== Hydroxylamine-dependent acyl-biotin exchange capture from LPS-stimulated immortalized mouse bone marrow-derived macrophages [1-281 of 562] ==

Immortalized macrophages derived from C57BL/6 mouse bone marrow were stimulated for 30 minutes with 100 ng/mL Salmonella lipopolysaccharide (LPS), which activates Toll-like receptor 4 signalling. S-acylated proteins were then captured by acyl-biotin exchange. Hydroxylamine releases thioester-bound fatty acids so the exposed cysteines can be biotinylated and pulled down on streptavidin, while a parallel aliquot without hydroxylamine measures non-specific binding. The enriched proteins were digested with trypsin.

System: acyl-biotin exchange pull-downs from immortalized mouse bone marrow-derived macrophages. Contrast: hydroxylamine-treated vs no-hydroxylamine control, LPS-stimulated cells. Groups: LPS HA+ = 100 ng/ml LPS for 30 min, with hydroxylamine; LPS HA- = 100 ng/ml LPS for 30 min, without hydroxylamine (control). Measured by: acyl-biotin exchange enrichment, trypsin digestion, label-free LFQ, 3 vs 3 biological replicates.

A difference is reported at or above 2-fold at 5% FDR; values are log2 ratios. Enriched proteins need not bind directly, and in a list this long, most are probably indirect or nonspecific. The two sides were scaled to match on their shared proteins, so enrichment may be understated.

Of 2435 proteins tested, 562 were enriched.

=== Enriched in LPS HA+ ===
Mtdh; +6.6, 3/3 agree, q=1e-09
Ckap4; +6.2, 3/3 agree, q=2e-10
Gna13; +6.2, 3/3 agree, q=3e-10
Lnpep; +5.9, 3/3 agree, q=2e-11
Mlec; +5.8, 3/3 agree, q=3e-09
Igsf8; +5.7, 3/3 agree, q=2e-10
Gnaq; +5.2, 3/3 agree, q=4e-11
Ly9; +5.1, 3/3 agree, q=4e-10
Cep170; +5.0, 2/2 agree, q=8e-08
Dlat; +5.0, 3/3 agree, q=3e-11
Pals2; +4.9, 3/3 agree, q=1e-10
Nras; +4.8, 3/3 agree, q=1e-10
Gk; +4.7, 3/3 agree, q=1e-10
Rap2b; +4.5, 3/3 agree, q=9e-11
Pi4k2a; +4.5, 3/3 agree, q=5e-10
Lyn; +4.5, 3/3 agree, q=1e-10
Cd36; +4.4, 3/3 agree, q=3e-10
Plscr3; +4.3, 3/3 agree, q=4e-10
Erbin; +4.2, 3/3 agree, q=4e-08
Abhd17b; +4.2, 3/3 agree, q=3e-08
Pdhx; +4.2, 3/3 agree, q=4e-10
Irgm1; +4.2, 3/3 agree, q=3e-10
Gnas; +4.1, 3/3 agree, q=1e-08
Tfrc; +4.1, 3/3 agree, q=3e-10
Aldh3b1; +4.1, 3/3 agree, q=1e-10
Rftn1; +4.1, 3/3 agree, q=6e-10
Jak1; +3.9, 3/3 agree, q=3e-09
Cybb; +3.9, 3/3 agree, q=4e-10
Scrib; +3.9, 3/3 agree, q=3e-10
Nup210; +3.8, 3/3 agree, q=2e-08
Asah1; +3.8, 3/3 agree, q=3e-09
Myadm; +3.8, 3/3 agree, q=2e-09
P2rx4; +3.7, 3/3 agree, q=6e-09
P10404 MLV-related proviral Env polyprotein; +3.7, 3/3 agree, q=2e-10
Daglb; +3.6, 3/3 agree, q=3e-09
Myof; +3.6, 3/3 agree, q=6e-10
Mfsd10; +3.6, 3/3 agree, q=6e-08
Canx; +3.6, 3/3 agree, q=4e-10
Ube2l3; +3.5, 3/3 agree, q=5e-08
Igf2r; +3.5, 3/3 agree, q=6e-10
Spred1; +3.4, 3/3 agree, q=3e-09
Wdr36; +3.4, 3/3 agree, q=1e-06
Lamtor1; +3.4, 3/3 agree, q=8e-08
Kidins220; +3.4, 3/3 agree, q=4e-08
Dlst; +3.4, 3/3 agree, q=3e-10
Scarb2; +3.3, 3/3 agree, q=1e-09
Lpxn; +3.3, 3/3 agree, q=2e-08
Ncstn; +3.3, 3/3 agree, q=2e-08
P2rx7; +3.2, 3/3 agree, q=2e-08
Slc4a7; +3.2, 3/3 agree, q=5e-07
Ube2n; +3.2, 3/3 agree, q=4e-09
Tlr2; +3.1, 3/3 agree, q=8e-10
Cpd; +3.0, 3/3 agree, q=1e-08
Casp3; +3.0, 3/3 agree, q=3e-09
Uba3; +3.0, 3/3 agree, q=3e-09
Ano6; +2.9, 3/3 agree, q=1e-08
Ube2g2; +2.9, 3/3 agree, q=2e-09
Cdk18; +2.9, 3/3 agree, q=1e-08
Npc1; +2.8, 3/3 agree, q=7e-09
Ube2s; +2.8, 3/3 agree, q=4e-08
Asns; +2.8, 3/3 agree, q=6e-10
Slco4a1; +2.7, 3/3 agree, q=8e-08
Ube2c; +2.7, 3/3 agree, q=3e-08
Pafah1b1; +2.7, 3/3 agree, q=7e-09
Ube2k; +2.6, 3/3 agree, q=5e-09
Hmgcs1; +2.6, 3/3 agree, q=9e-08
Uba6; +2.6, 3/3 agree, q=6e-10
Tmem214; +2.6, 3/3 agree, q=2e-07
Trpv2; +2.6, 3/3 agree, q=1e-08
Arl1; +2.5, 2/2 agree, q=1e-05
Polr1a; +2.5, 3/3 agree, q=5e-06
Lgals9; +2.5, 3/3 agree, q=3e-06
Tm9sf4; +2.5, 3/3 agree, q=2e-09
Oxsm; +2.5, 3/3 agree, q=1e-08
Nrp1; +2.5, 3/3 agree, q=6e-09
Ube2m; +2.5, 3/3 agree, q=1e-07
Mrpl15; +2.4, 3/3 agree, q=5e-06
Fnbp1; +2.4, 3/3 agree, q=1e-07
Ube2g1; +2.4, 3/3 agree, q=5e-08
Blmh; +2.4, 3/3 agree, q=1e-09
Acat1; +2.3, 3/3 agree, q=2e-09
Dus3l; +2.3, 3/3 agree, q=3e-09
Psma5; +2.3, 3/3 agree, q=9e-09
Impa2; +2.3, 3/3 agree, q=3e-05
Hsd17b12; +2.2, 3/3 agree, q=4e-08
Cebpz; +2.2, 3/3 agree, q=3e-07
Ube2t; +2.2, 3/3 agree, q=5e-06
Mpp1; +2.2, 3/3 agree, q=5e-09
Gnai2; +2.2, 3/3 agree, q=3e-09
Ube2z; +2.2, 3/3 agree, q=4e-07
Adam10; +2.2, 3/3 agree, q=5e-08
Gnai3; +2.2, 3/3 agree, q=2e-07
Nceh1; +2.1, 3/3 agree, q=7e-09
Cdc34; +2.1, 3/3 agree, q=8e-09
Ube2i; +2.1, 3/3 agree, q=1e-05
Atg7; +2.1, 3/3 agree, q=1e-09
Tecr; +2.1, 3/3 agree, q=4e-07
Itga6; +2.1, 3/3 agree, q=1e-08
Colec12; +2.0, 3/3 agree, q=9e-07
Ppat; +2.0, 3/3 agree, q=2e-08
Eif3e; +2.0, 3/3 agree, q=2e-08
Klc1; +2.0, 3/3 agree, q=3e-07
Nrp2; +2.0, 3/3 agree, q=9e-08
Arhgap10; +2.0, 3/3 agree, q=3e-06
Uba1; +2.0, 3/3 agree, q=5e-09
Gpx4; +1.9, 3/3 agree, q=1e-06
Znf330; +1.9, 3/3 agree, q=1e-05
Gaa; +1.9, 3/3 agree, q=9e-07
Adpgk; +1.9, 3/3 agree, q=7e-09
Ppp1cb; +1.9, 3/3 agree, q=7e-06
Ilk; +1.9, 3/3 agree, q=2e-07
Gfpt1; +1.9, 3/3 agree, q=6e-09
Atrn; +1.8, 3/3 agree, q=5e-06
Ass1; +1.8, 3/3 agree, q=0.001
Rpn2; +1.8, 3/3 agree, q=4e-07
Ap2m1; +1.8, 3/3 agree, q=7e-05
Ssr4; +1.8, 3/3 agree, q=9e-08
Ufc1; +1.8, 3/3 agree, q=3e-07
Akap13; +1.8, 3/3 agree, q=5e-06
Rtn4; +1.7, 3/3 agree, q=3e-08
Pmm2; +1.7, 3/3 agree, q=3e-07
Aldh9a1; +1.7, 3/3 agree, q=3e-08
Igbp1; +1.7, 3/3 agree, q=1e-06
Sec63; +1.7, 3/3 agree, q=9e-08
Rragc/Rragd; +1.7, 3/3 agree, q=2e-06
Afg3l2; +1.6, 3/3 agree, q=6e-07
Rpl3; +1.6, 3/3 agree, q=2e-07
C1qb; +1.6, 3/3 agree, q=3e-06
Mcmbp; +1.6, 3/3 agree, q=1e-06
Ptpra; +1.6, 3/3 agree, q=3e-07
Suz12; +1.6, 3/3 agree, q=2e-05
Rpl21; +1.6, 3/3 agree, q=3e-05
Psme2; +1.5, 3/3 agree, q=1e-07
Recql4; +1.5, 3/3 agree, q=0.001
Uba5; +1.5, 3/3 agree, q=2e-07
Gfm1; +1.5, 3/3 agree, q=3e-07
Ilf2; +1.5, 3/3 agree, q=6e-06
Slc3a2; +1.5, 3/3 agree, q=6e-07
Plin3; +1.5, 3/3 agree, q=5e-07
Gatd3; +1.5, 3/3 agree, q=3e-06

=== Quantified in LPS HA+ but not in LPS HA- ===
Stom; 3/3 replicates
Cd44; 3/3 replicates
Ifitm3; 3/3 replicates
Slc1a5; 3/3 replicates
Trappc3; 3/3 replicates
Emb; 3/3 replicates
Atp11c; 3/3 replicates
Scamp3; 3/3 replicates
Snap23; 3/3 replicates
Plp2; 3/3 replicates
Slc37a2; 3/3 replicates
Cd74; 3/3 replicates
Uqcc2; 3/3 replicates
Steap3; 3/3 replicates
Scarb1; 3/3 replicates
Mcoln3; 3/3 replicates
Plscr1; 3/3 replicates
Flot1; 3/3 replicates
Rras; 3/3 replicates
Slc23a2; 3/3 replicates
Tmx1; 3/3 replicates
Stx8; 3/3 replicates
Tmem181a; 3/3 replicates
Slc6a6; 3/3 replicates
Kiaa2013; 3/3 replicates
Slc35b2; 3/3 replicates
Rp2; 3/3 replicates
Slc7a1; 3/3 replicates
Syne3; 3/3 replicates
Slc16a3; 3/3 replicates
Spryd7; 3/3 replicates
Cyba; 3/3 replicates
Ube2e2; 3/3 replicates
Pigt; 3/3 replicates
Vamp7; 3/3 replicates
M6pr; 3/3 replicates
Cd86; 3/3 replicates
Rtn3; 3/3 replicates
Vamp4; 3/3 replicates
Scamp2; 3/3 replicates
Tmx4; 3/3 replicates
Cd82; 3/3 replicates
Pacc1; 3/3 replicates
Tmed1; 3/3 replicates
Ube2a; 3/3 replicates
Rap2c; 3/3 replicates
Tmx3; 3/3 replicates
Golim4; 3/3 replicates
Hgsnat; 3/3 replicates
Reep5; 3/3 replicates
Slc15a4; 3/3 replicates
Ergic3; 3/3 replicates
Ube2f; 3/3 replicates
Irgm2; 3/3 replicates
Zdhhc20; 3/3 replicates
Dbt; 3/3 replicates
Fyn; 3/3 replicates
Bri3bp; 3/3 replicates
Flot2; 3/3 replicates
Itm2b; 3/3 replicates
Cd68; 3/3 replicates
Csnk1g3; 3/3 replicates
Antxr2; 3/3 replicates
Ergic1; 3/3 replicates
Ccny; 3/3 replicates
Eepd1; 3/3 replicates
Rap2a; 3/3 replicates
Rfx1; 3/3 replicates
Cd276; 3/3 replicates
Ebag9; 3/3 replicates
Ube2r2; 3/3 replicates
Clec4e; 3/3 replicates
Ergic2; 3/3 replicates
Dnajc5; 3/3 replicates
Entpd1; 3/3 replicates
Galnt12; 3/3 replicates
Pip4p2; 3/3 replicates
Lipt2; 3/3 replicates
Scamp1; 3/3 replicates
Sec61a1; 3/3 replicates
Itm2c; 3/3 replicates
Aph1a; 3/3 replicates
Irag2; 3/3 replicates
Fcer1g; 3/3 replicates
Slc38a2; 3/3 replicates
Cd37; 3/3 replicates
Arl6ip6; 3/3 replicates
Slc19a1; 3/3 replicates
Hras; 3/3 replicates
Ece1; 3/3 replicates
Slc35f6; 3/3 replicates
Tmem168; 3/3 replicates
Efr3a; 3/3 replicates
Cd72; 3/3 replicates
Igsf6; 3/3 replicates
Csf2ra; 3/3 replicates
Calhm2; 3/3 replicates
Rer1; 3/3 replicates
Cln3; 3/3 replicates
Tspan14; 3/3 replicates
Ctdsp1; 3/3 replicates
Tmem115; 3/3 replicates
B4galt1; 3/3 replicates
Ttyh2; 3/3 replicates
Icam2; 3/3 replicates
Capn5; 3/3 replicates
Sppl2a; 3/3 replicates
Spcs1; 3/3 replicates
Antxr1; 3/3 replicates
Abcg2; 3/3 replicates
Stx12; 3/3 replicates
Zdhhc17; 3/3 replicates
Zdhhc13; 3/3 replicates
Fam234a; 3/3 replicates
Slc38a1; 3/3 replicates
Tmbim1; 3/3 replicates
Man1b1; 3/3 replicates
Clcc1; 3/3 replicates
Psen1; 3/3 replicates
Sppl2b; 3/3 replicates
Arl6ip5; 3/3 replicates
Adcy7; 3/3 replicates
B4galt7; 3/3 replicates
Zdhhc5; 3/3 replicates
Abhd16a; 3/3 replicates
Golga7; 3/3 replicates
Arl15; 3/3 replicates
Serinc1; 3/3 replicates
Tapt1; 3/3 replicates
Cers5; 3/3 replicates
Mcoln1; 3/3 replicates
Slc9a6; 3/3 replicates
Sting1; 3/3 replicates
Tmem59; 3/3 replicates
Atp7a; 3/3 replicates
Mdfic; 3/3 replicates
Slc11a2; 3/3 replicates
Ctsc; 3/3 replicates
Bet1; 3/3 replicates
Pkp2; 3/3 replicates
Slc44a1; 3/3 replicates

The most strongly hydroxylamine-dependent proteins include classic palmitoylation substrates: G-protein alpha subunits (Gna13, Gnaq, Gnas), NRas, Lyn, SNAP23, CD36, CD44, stomatin, IFITM3 and the depalmitoylase ABHD17B. Many are membrane or raft-associated signalling proteins relevant to macrophage receptor signalling, such as JAK1, CSF2RA and the NADPH oxidase subunit Cybb. The lipoylated pyruvate dehydrogenase subunits Dlat and Pdhx may be captured through their lipoyl groups and not through acylation.